## Danio rerio abhd10b – Palmitoyl-protein thioesterase ABHD10, mitochondrial [E7F9Y7]

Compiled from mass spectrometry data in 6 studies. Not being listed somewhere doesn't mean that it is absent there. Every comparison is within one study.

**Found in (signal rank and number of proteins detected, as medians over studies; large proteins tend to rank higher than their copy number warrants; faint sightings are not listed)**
ventricle — rank 770 of 5000 (1 study)
liver — rank 960 of 5200 (1 study)
atrium — rank 1200 of 5300 (1 study)
larval trunk — rank 1700 of 5700 (1 study)
sperm — rank 1600 of 4700 (1 study)
embryo — rank 1700 of 3800 (1 study)
larva — rank 2100 of 6000 (1 study)